## Lipoprotein (CD630_05450) in Clostridioides difficile [Q188Y7]

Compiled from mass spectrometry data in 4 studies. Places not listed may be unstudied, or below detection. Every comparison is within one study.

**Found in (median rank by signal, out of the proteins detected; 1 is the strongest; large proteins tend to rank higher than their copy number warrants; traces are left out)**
  cultured cells (Clostridioides difficile with Agathobacter rectalis)  #550 of 1700 (1 study)
  cultured cells  #590 of 1600 (3 studies, 380 to 760)

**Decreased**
  Clostridioides difficile 630 grown anaerobically in mGAM medium; co-culture with Agathobacter rectalis vs mono-culture: 1.7× (n=4)
  spores of Clostridioides difficile 630 vs vegetative cells of Clostridioides difficile 630 grown in culture; spores vs vegetative cells: 4.5× (n=3)